Cultured human dermal fibroblasts compared with cultured epidermal keratinocytes (1 to 464 of 1394)

Primary fibroblasts and keratinocytes were grown from healthy adult skin left over from plastic surgery and compared at early passage. Fibroblasts make the collagen-rich dermal matrix, while keratinocytes form the layered epidermis held together by keratin filaments and desmosomes. The two cell types were grown in different media: serum-containing medium for fibroblasts and serum-free keratinocyte medium for keratinocytes.

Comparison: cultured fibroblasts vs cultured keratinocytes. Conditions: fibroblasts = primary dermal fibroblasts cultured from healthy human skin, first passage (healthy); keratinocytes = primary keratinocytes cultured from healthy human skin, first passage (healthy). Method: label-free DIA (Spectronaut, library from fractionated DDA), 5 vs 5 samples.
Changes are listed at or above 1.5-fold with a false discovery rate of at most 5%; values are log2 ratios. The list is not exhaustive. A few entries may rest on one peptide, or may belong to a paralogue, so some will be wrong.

Of 5639 proteins tested, 705 were higher and 689 lower in “fibroblasts” than in “keratinocytes”.

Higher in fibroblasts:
  CYP2S1 [Q96SQ9]	+8.4
  S100A4 [P26447]	+6.7
  COL1A1 [P02452]	+6.4
  FKBP10 [Q96AY3]	+5.4
  ATR [Q13535]	+5.2
  COL6A2 [P12110]	+5.1
  TGFBI [Q15582]	+4.8
  TBC1D13 [Q9NVG8]	+4.5
  DNAJB4 [Q9UDY4]	+4.4
  CFAP97 [Q9P2B7]	+4.3
  BAG2 [O95816]	+4.3
  HMOX1 [P09601]	+4.1
  SERPINH1 [P50454]	+4.1
  LOXL2 [Q9Y4K0]	+3.9
  LRP1 [Q07954]	+3.9
  CPPED1 [Q9BRF8]	+3.9
  CFL2 [Q9Y281]	+3.8
  SCRN3 [Q0VDG4]	+3.8
  GBE1 [Q04446]	+3.7
  GALNS [P34059]	+3.7
  ANXA6 [P08133]	+3.6
  MAP1B [P46821]	+3.6
  ANPEP [P15144]	+3.5
  SPARC [P09486]	+3.5
  TEP1 [Q99973]	+3.5
  FN1 [P02751]	+3.4
  EHD2 [Q9NZN4]	+3.4
  OCC1 [Q8TAD7]	+3.4
  MCRIP1 [C9JLW8]	+3.4
  TAGLN [Q01995]	+3.4
  PLOD2 [O00469]	+3.3
  DNAJC21 [Q5F1R6]	+3.3
  COL4A1 [P02462]	+3.3
  NQO1 [P15559]	+3.3
  VPS13D [Q5THJ4]	+3.3
  PRDM2 [Q13029]	+3.3
  PLIN2 [Q99541]	+3.3
  ITIH3 [Q06033]	+3.3
  MAGED1 [Q9Y5V3]	+3.3
  RTL8C [A6ZKI3]	+3.3
  COL6A1 [P12109]	+3.3
  DPYSL3 [Q14195]	+3.2
  FSTL1 [Q12841]	+3.2
  SEC24D [O94855]	+3.2
  COL1A2 [P08123]	+3.2
  VIM [P08670]	+3.2
  RRP36 [Q96EU6]	+3.2
  CEP128 [Q6ZU80]	+3.1
  SDF4 [Q9BRK5]	+3.1
  TMEM263 [Q8WUH6]	+3.1
  FAM50A [Q14320]	+3.1
  TCF12 [Q99081]	+3.1
  TNC [P24821]	+3.0
  FILIP1L [Q4L180]	+3.0
  TMEM63A [O94886]	+3.0
  VSIR [Q9H7M9]	+3.0
  DDAH1 [O94760]	+3.0
  FBN2 [P35556]	+2.9
  WNT5B [Q9H1J7]	+2.9
  CRABP2 [P29373]	+2.9
  SERPINA10 [Q9UK55]	+2.9
  P4HA1 [P13674]	+2.9
  TUBA3C [Q13748]	+2.9
  FNBP4 [Q8N3X1]	+2.9
  CNNM4 [Q6P4Q7]	+2.9
  DICER1 [Q9UPY3]	+2.9
  YKT6 [O15498]	+2.9
  MAZ [P56270]	+2.9
  RMND1 [Q9NWS8]	+2.8
  COL18A1 [P39060]	+2.8
  PTP4A2 [Q12974]	+2.8
  RCN1 [Q15293]	+2.8
  TSPAN13 [O95857]	+2.8
  DCK [P27707]	+2.8
  PATL1 [Q86TB9]	+2.8
  CPEB4 [Q17RY0]	+2.7
  ECE1 [P42892]	+2.7
  ARHGEF10 [O15013]	+2.7
  AKR1C1 [Q04828]	+2.7
  NHERF2 [Q15599]	+2.7
  P3H1 [Q32P28]	+2.7
  PRR14L [Q5THK1]	+2.7
  MRC2 [Q9UBG0]	+2.7
  SPATA20 [Q8TB22]	+2.7
  GNL1 [P36915]	+2.7
  RPS29 [P62273]	+2.7
  HARS2 [P49590]	+2.6
  HIKESHI [Q53FT3]	+2.6
  LGALS1 [P09382]	+2.6
  RPL22L1 [Q6P5R6]	+2.6
  CKS1B [P61024]	+2.6
  CILK1 [Q9UPZ9]	+2.6
  ASS1 [P00966]	+2.6
  MRRF [Q96E11]	+2.6
  DNM1 [Q05193]	+2.6
  LTBP2 [Q14767]	+2.6
  AHR [P35869]	+2.6
  SIRPA [P78324]	+2.6
  PEPD [P12955]	+2.6
  PPP2R3A [Q06190]	+2.5
  CAVIN2 [O95810]	+2.5
  ARL3 [P36405]	+2.5
  HSBP1 [O75506]	+2.5
  DDX19B [Q9UMR2]	+2.5
  NT5C3A [Q9H0P0]	+2.5
  JMJD6 [Q6NYC1]	+2.5
  TXNRD2 [Q9NNW7]	+2.5
  CRTAP [O75718]	+2.5
  PALM2AKAP2 [Q9Y2D5]	+2.5
  UTRN [P46939]	+2.5
  LRPAP1 [P30533]	+2.5
  MAP1LC3B2/MAP1LC3B [A6NCE7]	+2.5
  CLTA [P09496]	+2.5
  TPST2 [O60704]	+2.5
  CNPY4 [Q8N129]	+2.5
  KIF11 [P52732]	+2.5

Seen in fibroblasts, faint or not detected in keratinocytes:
  HSPB6 [O14558]	5/5 replicates
  MAP1A [E9PGC8]	5/5 replicates
  LRRC15 [Q8TF66]	5/5 replicates
  PCOLCE [Q15113]	5/5 replicates
  ENG [P17813]	5/5 replicates
  TMEM119 [Q4V9L6]	5/5 replicates
  AK5 [Q9Y6K8]	5/5 replicates
  LOX [P28300]	5/5 replicates
  TRPV2 [Q9Y5S1]	5/5 replicates
  MXRA8 [Q9BRK3]	5/5 replicates
  VASN [Q6EMK4]	5/5 replicates
  HSPB7 [Q9UBY9]	5/5 replicates
  TNS1 [Q9HBL0]	5/5 replicates
  COL11A1 [P12107]	5/5 replicates
  LBH [Q53QV2]	5/5 replicates
  PDZRN3 [Q9UPQ7]	5/5 replicates
  FKBP7 [Q9Y680]	5/5 replicates
  CTHRC1 [Q96CG8]	5/5 replicates
  SEMA7A [O75326]	5/5 replicates
  GREM1 [O60565]	5/5 replicates
  NOSTRIN [Q8IVI9]	4/5 replicates
  TTC28 [Q96AY4]	5/5 replicates
  FAM180A [Q6UWF9]	5/5 replicates
  PAM [P19021]	5/5 replicates
  P3H4 [Q92791]	5/5 replicates
  IGFBP3 [P17936]	5/5 replicates
  GNG2 [P59768]	5/5 replicates
  RBMS3 [Q6XE24]	5/5 replicates
  MOXD1 [Q6UVY6]	5/5 replicates
  CCN2 [P29279]	5/5 replicates
  AKR1C3 [P42330]	4/5 replicates
  DPP4 [P27487]	5/5 replicates
  NOS2 [P35228]	5/5 replicates
  TIMP3 [P35625]	5/5 replicates
  CD248 [Q9HCU0]	5/5 replicates
  CDC42EP3 [Q9UKI2]	5/5 replicates
  CDH11 [P55287]	5/5 replicates
  CXCL12 [P48061]	5/5 replicates
  PLPP3 [O14495]	5/5 replicates
  WIPF1 [O43516]	5/5 replicates
  COL10A1 [Q03692]	5/5 replicates
  SLC66A3 [Q8N755]	4/5 replicates
  ADGRE2 [Q9UHX3]	5/5 replicates
  RECK [O95980]	5/5 replicates
  STXBP6 [Q8NFX7]	5/5 replicates
  GPX7 [Q96SL4]	5/5 replicates
  ISLR [O14498]	5/5 replicates
  EMILIN1 [Q9Y6C2]	5/5 replicates
  CERCAM [Q5T4B2]	5/5 replicates
  DDR2 [Q16832]	5/5 replicates
  TNS1 [A0A087WWW7]	5/5 replicates
  KANK2 [Q63ZY3]	5/5 replicates
  SPTA1 [P02549]	5/5 replicates
  MRGPRF [Q96AM1]	5/5 replicates
  ENPP1 [P22413]	5/5 replicates
  APCDD1L [Q8NCL9]	4/5 replicates
  DYNC1I1 [O14576]	4/5 replicates
  SGCB [Q16585]	5/5 replicates
  CLDN11 [O75508]	5/5 replicates
  PDE6D [O43924]	5/5 replicates
  S100A3 [P33764]	5/5 replicates
  BGN [P21810]	5/5 replicates
  CAP2 [P40123]	5/5 replicates
  CNRIP1 [Q96F85]	5/5 replicates
  TMT1A [Q9H8H3]	5/5 replicates
  CCND1 [P24385]	5/5 replicates
  IGFBP6 [P24592]	5/5 replicates
  BIN2 [Q9UBW5]	5/5 replicates
  SNX24 [Q9Y343]	4/5 replicates
  PCDHGC3 [Q9UN70]	5/5 replicates
  AMPH [P49418]	5/5 replicates
  PDXP [Q96GD0]	5/5 replicates
  THTPA [Q9BU02]	5/5 replicates
  ATG101 [Q9BSB4]	4/5 replicates
  MAP1LC3A [Q9H492]	5/5 replicates
  PODXL [O00592]	5/5 replicates
  CDKN2C [P42773]	5/5 replicates
  TMEM104 [Q8NE00]	5/5 replicates
  PRKACB [P22694]	5/5 replicates
  CES1 [P23141]	5/5 replicates
  MME [P08473]	5/5 replicates
  GLIPR1 [P48060]	5/5 replicates
  PRXL2C [Q7RTV5]	4/5 replicates
  KHDRBS3 [O75525]	5/5 replicates
  SLIT3 [O75094]	5/5 replicates
  ACP5 [P13686]	4/5 replicates
  MMP3 [P08254]	5/5 replicates
  SMPD1 [P17405]	5/5 replicates
  IGFBP4 [P22692]	5/5 replicates
  SLC5A3 [P53794]	5/5 replicates
  SDC2 [P34741]	5/5 replicates
  TNS3 [Q68CZ2]	5/5 replicates
  URM1 [Q9BTM9]	5/5 replicates
  ZAP70 [P43403]	4/5 replicates
  NEK6 [Q9HC98]	4/5 replicates
  BTBD2 [Q9BX70]	5/5 replicates
  RASA3 [Q14644]	5/5 replicates
  MMP2 [P08253]	5/5 replicates
  NFATC4 [Q14934]	4/5 replicates
  NFASC [O94856]	5/5 replicates
  NEGR1 [Q7Z3B1]	4/5 replicates
  AKR1C2 [P52895]	4/5 replicates
  TLE4 [Q04727]	4/5 replicates
  MYL6B [P14649]	5/5 replicates
  PDCD2 [Q16342]	4/5 replicates
  DOCK10 [Q96BY6]	5/5 replicates
  GALM [Q96C23]	5/5 replicates
  ATP11C [Q8NB49]	4/5 replicates
  CORO2B [Q9UQ03]	5/5 replicates
  STEAP1 [Q9UHE8]	4/5 replicates
  LRCH4 [O75427]	4/5 replicates
  NECTIN3 [Q9NQS3]	5/5 replicates
  COL5A2 [P05997]	5/5 replicates
  BNIP3L [O60238]	5/5 replicates
  GHDC [Q8N2G8]	4/5 replicates
  PTGES [O14684]	4/5 replicates

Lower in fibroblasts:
  KRT17 [Q04695]	-12.0
  KRT6A [P02538]	-10.3
  KRT78 [Q8N1N4]	-9.5
  KRT16 [P08779]	-9.5
  KRT19 [P08727]	-9.1
  KRT13 [P13646]	-8.5
  RWDD1 [Q9H446]	-7.5
  HDAC4 [P56524]	-7.0
  ANXA3 [P12429]	-7.0
  KRT7 [P08729]	-6.8
  KRT6B [P04259]	-6.7
  ENPP2 [Q13822]	-6.7
  HPS5 [Q9UPZ3]	-5.7
  S100A2 [Q5RHS7]	-5.2
  LAMB3 [Q13751]	-5.0
  GOLM2 [Q6P4E1]	-4.6
  RNF13 [O43567]	-4.6
  FBH1 [Q8NFZ0]	-4.6
  ALDH1A3 [P47895]	-4.5
  OCIAD2 [Q56VL3]	-4.5
  MAOA [P21397]	-4.5
  HMCN1 [Q96RW7]	-4.4
  KRT5 [P13647]	-4.4
  TUBB1 [Q9H4B7]	-4.4
  H1-1 [Q02539]	-4.4
  ARHGAP29 [Q52LW3]	-4.3
  SLC7A5 [Q01650]	-4.3
  AHSG [P02765]	-4.3
  KRT10 [P13645]	-4.2
  DHCR7 [Q9UBM7]	-4.0
  NOTCH1 [P46531]	-4.0
  LRRC1 [Q9BTT6]	-4.0
  AHNAK2 [Q8IVF2]	-3.9
  SPIRE1 [Q08AE8]	-3.9
  SFN [P31947]	-3.9
  ADAM15 [Q13444]	-3.8
  UPP1 [Q16831]	-3.8
  ZNF185 [O15231]	-3.8
  PPL [O60437]	-3.7
  FARP2 [O94887]	-3.7
  SH3PXD2A [Q5TCZ1]	-3.6
  KRT86 [O43790]	-3.6
  DSP [P15924]	-3.6
  HMGN2 [P05204]	-3.6
  AKAP11 [Q9UKA4]	-3.6
  TUBA4A [P68366]	-3.6
  CMTM7 [Q96FZ5]	-3.5
  SLC3A2 [P08195]	-3.5
  MSMO1 [Q15800]	-3.5
  PLAU [P00749]	-3.4
  SCARB1 [Q8WTV0]	-3.4
  IGSF1 [Q8N6C5]	-3.4
  KDM2A [Q9Y2K7]	-3.3
  ALDH4A1 [P30038]	-3.3
  EVL [Q9UI08]	-3.3
  MKKS [Q9HB66]	-3.2
  PC [P11498]	-3.2
  FASN [P49327]	-3.2
  H1-2 [P16403]	-3.2
  SHTN1 [A0MZ66]	-3.1
  TSTD1 [Q8NFU3]	-3.0
  AEBP1 [Q8IUX7]	-3.0
  CRYBG1 [Q9Y4K1]	-3.0
  LIMA1 [Q9UHB6]	-3.0
  TESK2 [Q96S53]	-3.0
  DHRS1 [Q96LJ7]	-3.0
  PYM1 [Q9BRP8]	-3.0
  PLP2 [Q04941]	-2.9
  PISD [Q9UG56]	-2.9
  SGPL1 [O95470]	-2.9
  H1-3 [P16402]	-2.9
  NOL8 [Q76FK4]	-2.9
  CYB5R1 [Q9UHQ9]	-2.8
  CHD3 [Q12873]	-2.8
  SEMA4B [Q9NPR2]	-2.8
  LDLR [P01130]	-2.8
  NLRP10 [Q86W26]	-2.8
  PTMA [P06454]	-2.8
  ZNF771 [Q7L3S4]	-2.7
  IREB2 [P48200]	-2.7
  PPA2 [Q9H2U2]	-2.7
  HMGN1 [P05114]	-2.7
  CMAS [Q8NFW8]	-2.7
  S100A11 [P31949]	-2.6
  SPATS2 [Q86XZ4]	-2.6
  APOO [Q9BUR5]	-2.6
  HINT3 [Q9NQE9]	-2.6
  SVIL [O95425]	-2.6
  SCD [O00767]	-2.6
  CMTM6 [Q9NX76]	-2.6
  LTA4H [P09960]	-2.6
  CLTB [P09497]	-2.6
  ARFRP1 [Q13795]	-2.6
  PIAS1 [O75925]	-2.6
  HSD17B7 [P56937]	-2.6
  USP13 [Q92995]	-2.5
  C16orf86 [Q6ZW13]	-2.5
  HDHD3 [Q9BSH5]	-2.5
  CD9 [P21926]	-2.5
  SQOR [Q9Y6N5]	-2.5
  CD82 [P27701]	-2.5
  PLSCR1 [O15162]	-2.5
  FDFT1 [P37268]	-2.5
  CTSC [P53634]	-2.5
  NR2C2AP [Q86WQ0]	-2.5
  CD58 [P19256]	-2.4
  SELENOI [Q9C0D9]	-2.4
  MRPL10 [Q7Z7H8]	-2.4
  HMGA2 [P52926]	-2.4
  MACROH2A2 [Q9P0M6]	-2.4
  STOML2 [Q9UJZ1]	-2.4
  HMGCS1 [Q01581]	-2.4
  PYGB [P11216]	-2.4
  HMOX2 [P30519]	-2.4
  NDFIP2 [Q9NV92]	-2.3
  ITGA6 [P23229]	-2.3

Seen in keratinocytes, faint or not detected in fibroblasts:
  SPRR1B [P22528]	5/5 replicates
  KRT8 [P05787]	5/5 replicates
  S100A14 [Q9HCY8]	5/5 replicates
  NAV2 [Q8IVL1]	5/5 replicates
  SERPINB5 [P36952]	5/5 replicates
  FGD6 [Q6ZV73]	4/5 replicates
  KRT15 [P19012]	5/5 replicates
  NRCAM [Q92823]	4/5 replicates
  KRT3 [P12035]	5/5 replicates
  ITGB4 [P16144]	5/5 replicates
  LGALS7 [P47929]	5/5 replicates
  KRT24 [Q2M2I5]	5/5 replicates
  KRT76 [Q01546]	5/5 replicates
  PPIP5K1 [H7C436]	5/5 replicates
  TRIM29 [Q14134]	5/5 replicates
  EGFLAM [Q63HQ2]	5/5 replicates
  LAD1 [O00515]	5/5 replicates
  ANXA8 [P13928]	5/5 replicates
  KRT6C [P48668]	4/5 replicates
  SPRR1A [P35321]	5/5 replicates
  CKMT1A [P12532]	5/5 replicates
  LAMA3 [Q16787]	5/5 replicates
  PKP3 [Q9Y446]	5/5 replicates
  IRAG2 [A0A1B0GU45]	4/5 replicates
  HBG1 [P69891]	5/5 replicates
  GOLGA7B [Q2TAP0]	5/5 replicates
  COL17A1 [Q9UMD9]	5/5 replicates
  FERMT1 [Q9BQL6]	5/5 replicates
  KRT85 [P78386]	5/5 replicates
  ANXA8L1 [Q5VT79]	5/5 replicates
  LAMTOR4 [Q0VGL1]	5/5 replicates
  TTYH1 [Q9H313]	5/5 replicates
  TMEM40 [Q8WWA1]	5/5 replicates
  PKP1 [Q13835]	5/5 replicates
  CNFN [Q9BYD5]	4/5 replicates
  SARG [Q9BW04]	5/5 replicates
  SORL1 [Q92673]	4/5 replicates
  PRXL2A [Q9BRX8]	5/5 replicates
  FAM83A [Q86UY5]	5/5 replicates
  IMUP [Q9GZP8]	5/5 replicates
  DSG3 [P32926]	5/5 replicates
  SLPI [P03973]	5/5 replicates
  SPRR2E [P22531]	4/5 replicates
  KRT35 [Q92764]	5/5 replicates
  GAPDHS [O14556]	4/5 replicates
  FAM83H [Q6ZRV2]	5/5 replicates
  FAM83B [Q5T0W9]	5/5 replicates
  RAD54L2 [Q9Y4B4]	5/5 replicates
  KLC3 [Q6P597]	5/5 replicates
  MAOB [P27338]	5/5 replicates
  TNS4 [Q8IZW8]	5/5 replicates
  CDH3 [P22223]	5/5 replicates
  F11R [Q9Y624]	5/5 replicates
  IRF6 [O14896]	5/5 replicates
  LCN2 [P80188]	4/5 replicates
  MAL2 [Q969L2]	4/5 replicates
  TP63 [Q9H3D4]	5/5 replicates
  CA2 [P00918]	5/5 replicates
  H2BC26 [Q8N257]	4/5 replicates
  KRT34 [O76011]	4/5 replicates
  FXYD3 [Q14802]	5/5 replicates
  ESRP1 [Q6NXG1]	5/5 replicates
  EFEMP1 [Q12805]	5/5 replicates
  VAMP8 [Q9BV40]	5/5 replicates
  CSTA [P01040]	4/5 replicates
  PKP2 [Q99959]	5/5 replicates
  SOX15 [O60248]	5/5 replicates
  CYP4F11 [Q9HBI6]	4/5 replicates
  SPINT2 [O43291]	5/5 replicates
  CDH1 [P12830]	5/5 replicates
  PTGFRN [Q9P2B2]	5/5 replicates
  KRT33B [Q14525]	5/5 replicates
  TGM1 [P22735]	5/5 replicates
  CTSV [O60911]	4/5 replicates
  C6orf132 [Q5T0Z8]	5/5 replicates
  FGFBP1 [Q14512]	4/5 replicates
  RAB25 [P57735]	5/5 replicates
  AFP [P02771]	5/5 replicates
  SPRR2D [P22532]	4/5 replicates
  AP1M2 [Q9Y6Q5]	5/5 replicates
  CWH43 [Q9H720]	4/5 replicates
  HBB [P68871]	4/5 replicates
  PLD2 [O14939]	4/5 replicates
  DSC3 [Q14574]	5/5 replicates
  TPD52 [P55327]	5/5 replicates
  GJB3 [O75712]	4/5 replicates
  VSNL1 [P62760]	5/5 replicates
  BDH1 [Q02338]	5/5 replicates
  CRCT1 [Q9UGL9]	5/5 replicates
  ALOX15B [O15296]	4/5 replicates
  POF1B [Q8WVV4]	4/5 replicates
  FBXO2 [Q9UK22]	5/5 replicates
  KRT80 [Q6KB66]	4/5 replicates
  KLK10 [O43240]	5/5 replicates
  TMEM69 [Q5SWH9]	4/5 replicates
  ALDH1A1 [P00352]	5/5 replicates
  LYPD3 [O95274]	5/5 replicates
  ERG28 [Q9UKR5]	5/5 replicates
  MAP7 [Q14244]	5/5 replicates
  NDRG2 [Q9UN36]	4/5 replicates
  SYTL1 [Q8IYJ3]	4/5 replicates
  CERS3 [Q8IU89]	5/5 replicates
  GSDMA [Q96QA5]	5/5 replicates
  KRT23 [Q9C075]	4/5 replicates
  HEPHL1 [Q6MZM0]	5/5 replicates
  PTGS2 [P35354]	4/5 replicates
  HSD17B8 [Q92506]	5/5 replicates
  SPTBN2 [O15020]	5/5 replicates
  SPINT1 [O43278]	5/5 replicates
  GFAP [K7EPI4]	5/5 replicates
  SDR9C7 [Q8NEX9]	4/5 replicates
  ELMO3 [Q96BJ8]	5/5 replicates
  KLK5 [Q9Y337]	5/5 replicates
  SNCA [P37840]	5/5 replicates
  ESRP2 [Q9H6T0]	4/5 replicates
  MST1R [Q04912]	5/5 replicates

Proteins higher in fibroblasts are dominated by collagen production and matrix, including collagen I and VI, SERPINH1, FKBP10, LOX, LOXL2, PCOLCE, fibronectin, SPARC and TGFBI, with the collagen receptor DDR2 detected only in fibroblasts. Keratinocytes are marked by epithelial keratins (KRT5, KRT6A, KRT16, KRT17) and basement-membrane adhesion proteins LAMB3 and ITGB4; KRT15, SERPINB5 and galectin-7 were not detected in fibroblasts. Because the media differ, some differences may reflect culture conditions rather than cell identity alone.